ERCC6L, ERCC excision repair 6 like, spindle assembly checkpoint helicase in Gallus gallus [F1NCD0]

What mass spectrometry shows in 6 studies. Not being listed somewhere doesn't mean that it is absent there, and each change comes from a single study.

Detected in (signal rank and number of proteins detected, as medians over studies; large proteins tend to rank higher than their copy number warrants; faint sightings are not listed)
bursa of Fabricius (Gallus gallus with Reticuloendotheliosis virus) [rank 2300 of 5600 (1 study)]
DT40 cells [rank 2200 of 5100 (2 studies, 2200 to 2300)]
midbrain [rank 3000 of 5800 (1 study)]
chondrogenic micromass culture [rank 3900 of 5900 (1 study)]

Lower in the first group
day 6 vs day 1 of chondrogenic culture [chondrogenic micromass cultures from chicken embryonic limb bud chondroprogenitor cells]: 3.5x (n=3)

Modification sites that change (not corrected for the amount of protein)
S1048+S1050 phosphorylation (F1NCD0): 4 h incubation at 37.8 °C vs diapause [chicken embryos (blastoderm)]: 1.8x higher (n=3)
S1070 phosphorylation (F1NCD0): cold storage at 16 °C for 1 day vs fresh [chicken embryos (blastoderm)]: 1.9x lower (n=3)
S1070 phosphorylation (F1NCD0): diapause (cold storage at 16 °C for about a week) vs fresh [chicken embryos (blastoderm)]: 2.7x lower (n=3)
S1070 phosphorylation (F1NCD0): 4 h incubation at 37.8 °C vs diapause [chicken embryos (blastoderm)]: 3.5x higher (n=3)
S1100 phosphorylation (F1NCD0): 4 h incubation at 37.8 °C vs diapause [chicken embryos (blastoderm)]: 1.4x higher (n=3)